**SYTL2 – Synaptotagmin like 2 in Sus scrofa**

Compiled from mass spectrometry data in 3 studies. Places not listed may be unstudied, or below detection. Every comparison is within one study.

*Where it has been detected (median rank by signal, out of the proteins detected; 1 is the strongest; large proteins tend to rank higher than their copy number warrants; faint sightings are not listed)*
* stomach pylorus	no. 560 of 3000 (1 study)
* stomach fundus	no. 860 of 2400 (1 study)
* cecum	no. 2300 of 3500 (1 study)
* pancreas	no. 3400 of 6900 (1 study)
* cerebral cortex	no. 3100 of 4600 (1 study)